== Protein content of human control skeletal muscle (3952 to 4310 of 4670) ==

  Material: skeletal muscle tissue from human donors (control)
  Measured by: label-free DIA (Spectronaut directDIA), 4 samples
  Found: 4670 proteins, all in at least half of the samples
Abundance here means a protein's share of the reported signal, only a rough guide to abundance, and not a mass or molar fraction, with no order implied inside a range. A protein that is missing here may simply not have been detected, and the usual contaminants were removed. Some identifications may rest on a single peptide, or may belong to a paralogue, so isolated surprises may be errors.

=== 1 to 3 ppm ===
  AAAS (Aladin)
  ABRACL (Costars family protein ABRACL)
  ACE (Angiotensin-converting enzyme)
  ACTL6A (Actin-like protein 6A)
  ADA (Adenosine deaminase)
  ADAMTSL5 (ADAMTS-like protein 5)
  AFDN (Afadin)
  AHCTF1 (Protein ELYS)
  AKAP9 (A-kinase anchor protein 9)
  AKT1 (RAC-alpha serine/threonine-protein kinase)
  ALG1 (Chitobiosyldiphosphodolichol beta-mannosyltransferase)
  ALKBH3 (Alpha-ketoglutarate-dependent dioxygenase alkB homolog 3)
  ALS2 (Alsin)
  ANAPC5 (Anaphase-promoting complex subunit 5)
  ANAPC7 (Anaphase-promoting complex subunit 7)
  ANGPTL2 (Angiopoietin-related protein 2)
  ANKMY2 (Ankyrin repeat and MYND domain-containing protein 2)
  ANKRD28 (Serine/threonine-protein phosphatase 6 regulatory ankyrin repeat subunit A)
  AP3S1 (AP-3 complex subunit sigma-1)
  AQP4 (Aquaporin-4)
  ARFGEF1 (Brefeldin A-inhibited guanine nucleotide-exchange protein 1)
  ARFGEF2 (Brefeldin A-inhibited guanine nucleotide-exchange protein 2)
  ARHGAP29 (Rho GTPase-activating protein 29)
  ARHGAP5 (Rho GTPase-activating protein 5)
  ARHGEF2 (Rho guanine nucleotide exchange factor 2)
  ARID3B (AT-rich interactive domain-containing protein 3B)
  ARMH3 (Armadillo-like helical domain-containing protein 3)
  AS3MT (Arsenite methyltransferase)
  ASB1 (Ankyrin repeat and SOCS box protein 1)
  ASCC1 (Activating signal cointegrator 1 complex subunit 1)
  ATP1B3 (Sodium/potassium-transporting ATPase subunit beta-3)
  ATP8A2 (Phospholipid-transporting ATPase IB)
  ATXN2L (Ataxin-2-like protein)
  BAIAP2L1 (BAR/IMD domain-containing adapter protein 2-like 1)
  BAZ1B (Tyrosine-protein kinase BAZ1B)
  BCAR1 (Breast cancer anti-estrogen resistance protein 1)
  BRD4 (Bromodomain-containing protein 4)
  BYSL (Bystin)
  C4BPB (C4b-binding protein beta chain)
  C7orf25 (UPF0415 protein C7orf25)
  CARD16 (Caspase recruitment domain-containing protein 16)
  CASP7 (Caspase-7)
  CAV2 (Caveolin-2)
  CCDC93 (Coiled-coil domain-containing protein 93)
  CD2AP (CD2-associated protein)
  CD46 (Membrane cofactor protein)
  CDC16 (Cell division cycle protein 16 homolog)
  CDC42EP4 (Cdc42 effector protein 4)
  CDH15 (Cadherin-15)
  CDK11B (Cyclin-dependent kinase 11B)
  CFAP418 (Cilia- and flagella-associated protein 418)
  CHAC2 (Glutathione-specific gamma-glutamylcyclotransferase 2)
  CHERP (Calcium homeostasis endoplasmic reticulum protein)
  CHMP7 (Charged multivesicular body protein 7)
  CIAPIN1 (Anamorsin)
  CNOT4 (CCR4-NOT transcription complex subunit 4)
  COA7 (Cytochrome c oxidase assembly factor 7)
  COG2 (Conserved oligomeric Golgi complex subunit 2)
  COG5 (Conserved oligomeric Golgi complex subunit 5)
  CPEB4 (Cytoplasmic polyadenylation element-binding protein 4)
  CPSF1 (Cleavage and polyadenylation specificity factor subunit 1)
  CPSF2 (Cleavage and polyadenylation specificity factor subunit 2)
  CPSF3 (Cleavage and polyadenylation specificity factor subunit 3)
  CRADD (Death domain-containing protein CRADD)
  CRPPA (D-ribitol-5-phosphate cytidylyltransferase)
  CRYZL1 (Quinone oxidoreductase-like protein 1)
  CTSA (Lysosomal protective protein)
  CUEDC2 (CUE domain-containing protein 2)
  CYP20A1 (Cytochrome P450 20A1)
  CYP4X1 (Cytochrome P450 4X1)
  DAB2 (Disabled homolog 2)
  DCAKD (Dephospho-CoA kinase domain-containing protein)
  DCLK1 (Serine/threonine-protein kinase DCLK1)
  DDX28 (Probable ATP-dependent RNA helicase DDX28)
  DDX56 (Probable ATP-dependent RNA helicase DDX56)
  DECR2 (Peroxisomal 2,4-dienoyl-CoA reductase [(3E)-enoyl-CoA-producing])
  DENND10 (DENN domain-containing protein 10)
  DHRS1 (Dehydrogenase/reductase SDR family member 1)
  DHX29 (ATP-dependent RNA helicase DHX29)
  DHX30 (ATP-dependent RNA helicase DHX30)
  DNAJB12 (DnaJ homolog subfamily B member 12)
  DNAJC10 (DnaJ homolog subfamily C member 10)
  DOCK10 (Dedicator of cytokinesis protein 10)
  DPAGT1 (UDP-N-acetylglucosamine--dolichyl-phosphate N-acetylglucosaminephosphotransferase)
  DPH2 (2-(3-amino-3-carboxypropyl)histidine synthase subunit 2)
  DPYD (Dihydropyrimidine dehydrogenase [NADP(+)])
  EGFR (Epidermal growth factor receptor)
  EIF2AK4 (eIF-2-alpha kinase GCN2)
  ELAC2 (Zinc phosphodiesterase ELAC protein 2)
  ELMO1 (Engulfment and cell motility protein 1)
  EMC10 (ER membrane protein complex subunit 10)
  EMC9 (ER membrane protein complex subunit 9)
  ENOSF1 (Mitochondrial enolase superfamily member 1)
  EPN3 (Epsin-3)
  ESAM (Endothelial cell-selective adhesion molecule)
  EXOC1 (Exocyst complex component 1)
  EXOSC2 (Exosome complex component RRP4)
  FAM114A1 (Protein NOXP20)
  FAM185A (Protein FAM185A)
  FARP1 (FERM, ARHGEF and pleckstrin domain-containing protein 1)
  FARS2 (Phenylalanine--tRNA ligase, mitochondrial)
  FBLN7 (Fibulin-7)
  FBXL20 (F-box/LRR-repeat protein 20)
  FCHO2 (F-BAR domain only protein 2)
  FKBP7 (Peptidyl-prolyl cis-trans isomerase FKBP7)
  GALNT7 (N-acetylgalactosaminyltransferase 7)
  GBA1 (Lysosomal acid glucosylceramidase)
  GCFC2 (Intron Large complex component GCFC2)
  GFM2 (Ribosome-releasing factor 2, mitochondrial)
  GGA2 (ADP-ribosylation factor-binding protein GGA2)
  GHDC (GH3 domain-containing protein)
  GIMAP8 (GTPase IMAP family member 8)
  GLE1 (mRNA export factor GLE1)
  GLMN (Glomulin)
  GLS (Glutaminase kidney isoform, mitochondrial)
  GNPNAT1 (Glucosamine 6-phosphate N-acetyltransferase)
  GOLGA4 (Golgin subfamily A member 4)
  GOLPH3 (Golgi phosphoprotein 3)
  GPCPD1 (Glycerophosphocholine phosphodiesterase GPCPD1)
  GRIA3 (Glutamate receptor 3)
  GSTM4 (Glutathione S-transferase Mu 4)
  GTF2H2 (General transcription factor IIH subunit 2)
  GYS2 (Glycogen [starch] synthase, liver)
  HACD3 (Very-long-chain (3R)-3-hydroxyacyl-CoA dehydratase 3)
  HEATR3 (HEAT repeat-containing protein 3)
  HEXIM1 (Protein HEXIM1)
  HIGD2A (HIG1 domain family member 2A, mitochondrial)
  HMOX2 (Heme oxygenase 2)
  HTT (Huntingtin)
  IFIT1 (Antiviral innate immune response effector IFIT1)
  IFIT5 (Interferon-induced protein with tetratricopeptide repeats 5)
  IGHV1-46 (Immunoglobulin heavy variable 1-46)
  IGKV1D-8 (Immunoglobulin kappa variable 1D-8)
  INPP5K (Inositol polyphosphate 5-phosphatase K)
  IPO11 (Importin-11)
  IREB2 (Iron-responsive element-binding protein 2)
  ITCH (E3 ubiquitin-protein ligase Itchy homolog)
  ITPA (Inosine triphosphate pyrophosphatase)
  JMJD4 (2-oxoglutarate and iron-dependent oxygenase JMJD4)
  KIAA0586 (Protein TALPID3)
  KLHDC3 (Kelch domain-containing protein 3)
  KTI12 (Protein KTI12 homolog)
  LAGE3 (EKC/KEOPS complex subunit LAGE3)
  LARP4 (La-related protein 4)
  LRRC14 (Leucine-rich repeat-containing protein 14)
  LSG1 (Large subunit GTPase 1 homolog)
  LSM14B (Protein LSM14 homolog B)
  LTBP1 (Latent-transforming growth factor beta-binding protein 1)
  MAP4K3 (Mitogen-activated protein kinase kinase kinase kinase 3)
  MAPK8 (Mitogen-activated protein kinase 8)
  MATK (Megakaryocyte-associated tyrosine-protein kinase)
  MCM3 (DNA replication licensing factor MCM3)
  MCM3AP (Germinal-center associated nuclear protein)
  MCM7 (DNA replication licensing factor MCM7)
  METTL5 (rRNA N(6)-adenosine-methyltransferase METTL5)
  MIA3 (Transport and Golgi organization protein 1 homolog)
  MICAL3 ([F-actin]-monooxygenase MICAL3)
  MIOS (GATOR2 complex protein MIOS)
  MLST8 (Target of rapamycin complex subunit LST8)
  MON2 (Protein MON2 homolog)
  MORF4L1 (Mortality factor 4-like protein 1)
  MRPL10 (Large ribosomal subunit protein uL10m)
  MRTFB (Myocardin-related transcription factor B)
  MTA2 (Metastasis-associated protein MTA2)
  MTMR1 (Phosphatidylinositol-3-phosphate phosphatase MTMR1)
  MTMR14 (Phosphatidylinositol-3,5-bisphosphate 3-phosphatase MTMR14)
  MTMR8 (Phosphatidylinositol-3,5-bisphosphate 3-phosphatase MTMR8)
  MUC12 (Mucin-12)
  MYO1D (Unconventional myosin-Id)
  MYO1E (Unconventional myosin-Ie)
  MYO5A (Unconventional myosin-Va)
  NASP (Nuclear autoantigenic sperm protein)
  NBPF12 (NBPF family member NBPF12)
  NCAPG (Condensin complex subunit 3)
  NCBP1 (Nuclear cap-binding protein subunit 1)
  NCDN (Neurochondrin)
  NCF1 (Neutrophil cytosol factor 1)
  NDC1 (Nucleoporin NDC1)
  NECAP2 (Adaptin ear-binding coat-associated protein 2)
  NEGR1 (Neuronal growth regulator 1)
  NF2 (Merlin)
  NHERF2 (Na(+)/H(+) exchange regulatory cofactor NHE-RF2)
  NMRK1 (Nicotinamide riboside kinase 1)
  NOC2L (Nucleolar complex protein 2 homolog)
  NOTCH3 (Neurogenic locus notch homolog protein 3)
  NQO1 (NAD(P)H dehydrogenase [quinone] 1)
  NSUN5 (28S rRNA (cytosine-C(5))-methyltransferase)
  NT5DC3 (5'-nucleotidase domain-containing protein 3)
  NUFIP2 (FMR1-interacting protein NUFIP2)
  NUP153 (Nuclear pore complex protein Nup153)
  NUP160 (Nuclear pore complex protein Nup160)
  NUP50 (Nuclear pore complex protein Nup50)
  NUP85 (Nuclear pore complex protein Nup85)
  OGA (Protein O-GlcNAcase)
  OGFOD2 (2-oxoglutarate and iron-dependent oxygenase domain-containing protein 2)
  OGFR (Opioid growth factor receptor)
  OSGEPL1 (tRNA N6-adenosine threonylcarbamoyltransferase, mitochondrial)
  OSTF1 (Osteoclast-stimulating factor 1)
  OTUD7A (OTU domain-containing protein 7A)
  PALS1 (Protein PALS1)
  PAPLN (Papilin)
  PARP14 (Protein mono-ADP-ribosyltransferase PARP14)
  PARP9 (Protein mono-ADP-ribosyltransferase PARP9)
  PAWR (PRKC apoptosis WT1 regulator protein)
  PAXX (Protein PAXX)
  PDCD2L (Programmed cell death protein 2-like)
  PDS5B (Sister chromatid cohesion protein PDS5 homolog B)
  PEAR1 (Platelet endothelial aggregation receptor 1)
  PEF1 (Peflin)
  PIGR (Polymeric immunoglobulin receptor)
  PIK3CB (Phosphatidylinositol 4,5-bisphosphate 3-kinase catalytic subunit beta isoform)
  PIP4K2C (Phosphatidylinositol 5-phosphate 4-kinase type-2 gamma)
  PIP4P2 (Type 2 phosphatidylinositol 4,5-bisphosphate 4-phosphatase)
  PIR (Pirin)
  PLA2G15 (Lysosomal phospholipase A and acyltransferase)
  PLCB2 (1-phosphatidylinositol 4,5-bisphosphate phosphodiesterase beta-2)
  PLCG1 (1-phosphatidylinositol 4,5-bisphosphate phosphodiesterase gamma-1)
  PLEKHM2 (Pleckstrin homology domain-containing family M member 2)
  PLPP1 (Phospholipid phosphatase 1)
  PMM1 (Phosphomannomutase 1)
  PNN (Pinin)
  POFUT2 (GDP-fucose protein O-fucosyltransferase 2)
  POLD3 (DNA polymerase delta subunit 3)
  POLG (DNA polymerase subunit gamma-1)
  POLR2A (DNA-directed RNA polymerase II subunit RPB1)
  POLR2M (DNA-directed RNA polymerase II subunit GRINL1A)
  PPFIA1 (Liprin-alpha-1)
  PPFIBP1 (Liprin-beta-1)
  PPOX (Protoporphyrinogen oxidase)
  PPP1R14A (Protein phosphatase 1 regulatory subunit 14A)
  PPP1R21 (Protein phosphatase 1 regulatory subunit 21)
  PRG4 (Proteoglycan 4)
  PRKCD (Protein kinase C delta type)
  PRKN (E3 ubiquitin-protein ligase parkin)
  PRNP (Major prion protein)
  PRORP (Mitochondrial ribonuclease P catalytic subunit)
  PRP4K (Serine/threonine-protein kinase PRP4 homolog)
  PSMB8 (Proteasome subunit beta type-8)
  PSMG3 (Proteasome assembly chaperone 3)
  PTP4A2 (Protein tyrosine phosphatase type IVA 2)
  PTPRS (Receptor-type tyrosine-protein phosphatase S)
  PXDN (Peroxidasin homolog)
  QTRT1 (Queuine tRNA-ribosyltransferase catalytic subunit 1)
  R3HCC1 (R3H and coiled-coil domain-containing protein 1)
  RAB2B (Ras-related protein Rab-2B)
  RAB3D (Ras-related protein Rab-3D)
  RAE1 (mRNA export factor RAE1)
  RAF1 (RAF proto-oncogene serine/threonine-protein kinase)
  RALBP1 (RalA-binding protein 1)
  RAPH1 (Ras-associated and pleckstrin homology domains-containing protein 1)
  RASA1 (Ras GTPase-activating protein 1)
  RBM15 (RNA-binding protein 15)
  RBM42 (RNA-binding protein 42)
  RCC2 (Protein RCC2)
  REEP2 (Receptor expression-enhancing protein 2)
  RELCH (RAB11-binding protein RELCH)
  RGS6 (Regulator of G-protein signaling 6)
  RHOT2 (Mitochondrial Rho GTPase 2)
  RILPL1 (RILP-like protein 1)
  RIN1 (Ras and Rab interactor 1)
  RINT1 (RAD50-interacting protein 1)
  RMND1 (Required for meiotic nuclear division protein 1 homolog)
  RNASE1 (Ribonuclease pancreatic)
  SAP18 (Histone deacetylase complex subunit SAP18)
  SCAF8 (SR-related and CTD-associated factor 8)
  SCRN1 (Secernin-1)
  SEC14L4 (SEC14-like protein 4)
  SEPTIN6 (Septin-6)
  SETX (Probable helicase senataxin)
  SH3GL1 (Endophilin-A2)
  SH3PXD2B (SH3 and PX domain-containing protein 2B)
  SHPK (Sedoheptulokinase)
  SIDT2 (SID1 transmembrane family member 2)
  SLC1A3 (Excitatory amino acid transporter 1)
  SLC25A1 (Tricarboxylate transport protein, mitochondrial)
  SLC25A42 (Mitochondrial coenzyme A transporter SLC25A42)
  SLC27A4 (Long-chain fatty acid transport protein 4)
  SLC35E1 (Solute carrier family 35 member E1)
  SLC44A1 (Choline transporter-like protein 1)
  SLTM (SAFB-like transcription modulator)
  SMARCA2 (SWI/SNF-related matrix-associated actin-dependent regulator of chromatin subfamily A member 2)
  SMARCAD1 (SWI/SNF-related matrix-associated actin-dependent regulator of chromatin subfamily A containing DEAD/H box 1)
  SMARCB1 (SWI/SNF-related matrix-associated actin-dependent regulator of chromatin subfamily B member 1)
  SMCHD1 (Structural maintenance of chromosomes flexible hinge domain-containing protein 1)
  SMIM13 (Small integral membrane protein 13)
  SMNDC1 (Survival of motor neuron-related-splicing factor 30)
  SNAP23 (Synaptosomal-associated protein 23)
  SNX4 (Sorting nexin-4)
  SPATS2L (SPATS2-like protein)
  STAB1 (Stabilin-1)
  STAG1 (Cohesin subunit SA-1)
  STAM (Signal transducing adapter molecule 1)
  STING1 (Stimulator of interferon genes protein)
  STK10 (Serine/threonine-protein kinase 10)
  STK3 (Serine/threonine-protein kinase 3)
  STON2 (Stonin-2)
  STX11 (Syntaxin-11)
  STX17 (Syntaxin-17)
  SUPT6H (Transcription elongation factor SPT6)
  SVEP1 (Sushi, von Willebrand factor type A, EGF and pentraxin domain-containing protein 1)
  SYNE3 (Nesprin-3)
  TAOK1 (Serine/threonine-protein kinase TAO1)
  TAOK3 (Serine/threonine-protein kinase TAO3)
  TAP1 (Antigen peptide transporter 1)
  TAP2 (Antigen peptide transporter 2)
  TAPBPL (Tapasin-related protein)
  TARS2 (Threonine--tRNA ligase, mitochondrial)
  TAX1BP3 (Tax1-binding protein 3)
  TBC1D1 (TBC1 domain family member 1)
  TBC1D23 (TBC1 domain family member 23)
  TBK1 (Serine/threonine-protein kinase TBK1)
  TCEAL3 (Transcription elongation factor A protein-like 3)
  TECPR1 (Tectonin beta-propeller repeat-containing protein 1)
  TES (Testin)
  TFIP11 (Tuftelin-interacting protein 11)
  TGFB1 (Transforming growth factor beta-1 proprotein)
  THOC1 (THO complex subunit 1)
  THOC2 (THO complex subunit 2)
  TJP2 (Tight junction protein 2)
  TMCC1 (Transmembrane and coiled-coil domains protein 1)
  TMEM68 (DGAT1/2-independent enzyme synthesizing storage lipids)
  TOP2B (DNA topoisomerase 2-beta)
  TOR1AIP2 (Torsin-1A-interacting protein 2)
  TOR3A (Torsin-3A)
  TP53BP1 (TP53-binding protein 1)
  TRAPPC12 (Trafficking protein particle complex subunit 12)
  TRIM65 (E3 ubiquitin-protein ligase TRIM65)
  TRIR (Telomerase RNA component interacting RNase)
  TSC2 (Tuberin)
  TSEN15 (tRNA-splicing endonuclease subunit Sen15)
  TTC1 (Tetratricopeptide repeat protein 1)
  TTC9 (Tetratricopeptide repeat protein 9A)
  TUBB2B (Tubulin beta-2B chain)
  TUBGCP2 (Gamma-tubulin complex component 2)
  TWF1 (Twinfilin-1)
  TXNDC15 (Thioredoxin domain-containing protein 15)
  U2SURP (U2 snRNP-associated SURP motif-containing protein)
  UAP1L1 (UDP-N-acetylhexosamine pyrophosphorylase-like protein 1)
  UBAC2 (Ubiquitin-associated domain-containing protein 2)
  UBE3B (Ubiquitin-protein ligase E3B)
  UBQLN2 (Ubiquilin-2)
  UBTD2 (Ubiquitin domain-containing protein 2)
  UNC5A (Netrin receptor UNC5A)
  UPF2 (Regulator of nonsense transcripts 2)
  VPS11 (Vacuolar protein sorting-associated protein 11 homolog)
  VPS37A (Vacuolar protein sorting-associated protein 37A)
  VPS41 (Vacuolar protein sorting-associated protein 41 homolog)
  WASHC2A (WASH complex subunit 2A)
  WDHD1 (WD repeat and HMG-box DNA-binding protein 1)
  WDR47 (WD repeat-containing protein 47)
  WLS (Protein wntless homolog)
  XIAP (E3 ubiquitin-protein ligase XIAP)
  XPC (DNA repair protein complementing XP-C cells)
  YLPM1 (YLP motif-containing protein 1)
  YTHDC2 (3'-5' RNA helicase YTHDC2)
  ZC3H11A (Zinc finger CCCH domain-containing protein 11A)
  ZC3HC1 (Zinc finger C3HC-type protein 1)
  ZFPL1 (Zinc finger protein-like 1)
  ZNF428 (Zinc finger protein 428)